Title: SBP65, Seed biotin-containing protein SBP65, Glycine max

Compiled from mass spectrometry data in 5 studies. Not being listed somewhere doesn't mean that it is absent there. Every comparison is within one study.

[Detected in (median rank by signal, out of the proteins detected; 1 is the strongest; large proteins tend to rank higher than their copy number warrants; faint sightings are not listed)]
alternative protein food | #40 of 4300 (1 study)
tofu | #42 of 1300 (1 study)
seed | #65 of 1800 (2 studies, 38 to 92)
soy milk | #42 of 160 (1 study)